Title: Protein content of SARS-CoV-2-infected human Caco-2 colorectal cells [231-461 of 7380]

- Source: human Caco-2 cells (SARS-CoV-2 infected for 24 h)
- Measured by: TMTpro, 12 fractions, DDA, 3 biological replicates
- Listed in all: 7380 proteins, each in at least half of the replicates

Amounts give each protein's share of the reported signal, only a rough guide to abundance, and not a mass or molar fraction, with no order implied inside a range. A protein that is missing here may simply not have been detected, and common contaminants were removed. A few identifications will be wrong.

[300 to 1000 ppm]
ACACA; ACAT2; ACO2; ACSL3; ACTR2; ACTR3; ADAR; ADH5; AP2M1; APMAP; ARHGDIA; ARPC2; ATP1B1; ATP2A2; ATP5F1C; ATP5PO; ATP6V1A; BCAP31; BCLAF1; BZW1; CACYBP; CAD; CALD1; CAP1.
CAPN1; CAPRIN1; CAST; CCAR2; CDC42; CDH17; CHD4; CKAP4; CKAP5; CLIC1; CNN2; CORO1C; CS; CTNND1; CTSD; DARS1; DBI; DDOST; DDX1; DDX17; DDX27; DDX5; DHX15; DLAT.
DLD; DNAJA1; DNM1L; DPP4; EEA1; EEF1D; EFTUD2; EHD1; EIF2S3; EIF3B; EIF3C; EIF3L; EIF4A1; EIF4A3; EIF4G2; EIF5A; EPPK1; ETFA; ETFB; FEN1; FH; FLNC; G6PD; GART.
GFPT1; GLDC; GLG1; GLRX3; GMPS; GSS; H1-0; H2AC20; HADHB; HDLBP; HMGCS1; HNRNPA0; HNRNPAB; HNRNPC; HNRNPDL; HNRNPR; HSD17B4; IARS2; IDH1; ILF2; IMPDH2; IPO5; ITGB1; KHSRP.
LASP1; LBR; LIMA1; LMAN2; LMNB2; LRPAP1; MACROH2A1; MCM2; MCM3; MCM5; MCM6; MCM7; ME1; MYH10; MYL6; MYO1B; MYO6; NASP; NAT10; NHERF1; NME2; NOLC1; NOP2; NOP56.
NPEPPS; NUDC; NUP93; OAT; OLA1; PA2G4; PACSIN2; PCNA; PDCD6IP; PDHB; PDIA6; PFKP; PGAM1; PHB1; PHGDH; PICALM; PKP2; PNPT1; POR; PPP2R1A; PRDX2; PRDX3; PRMT1; PSMA3.
PSMA7; PSMC3; PSMC4; PSMC6; PSMD11; PSMD2; PSMD3; PSME1; PTMA; QARS1; RAB10; RAB7A; RAD50; RANBP2; RANGAP1; RBM14; RDX; RECQL; rep from Severe acute respiratory syndrome coronavirus 2; RPL10; RPL13A; RPL14; RPL15; RPL17.
RPL18; RPL19; RPL21; RPL23; RPL24; RPL28; RPL30; RPL34; RPL35A; RPL9; RPLP0; RPLP2; RPN2; RPS13; RPS14; RPS15A; RPS25; RPS6; RPS8; RPS9; RPSA; RRM1; RSL1D1; RTCB.
SDHA; SEPTIN7; SEPTIN9; SET; SF3A1; SF3B2; SHMT2; SLC25A13; SMC1A; SMC3; SOD1; SRSF1; SRSF3; SRSF6; ST13; STAU1; STT3A; SUB1; SYNCRIP; TARS1; TBC1D4; TJP1; TOMM70; TOP2A.
TPT1; TRAP1; TUBB; TXNDC5; U2AF2; UBR4; UGDH; UGGT1; UPF1; UQCRC1; USP14; VAPB; VARS1; VPS35; YWHAQ.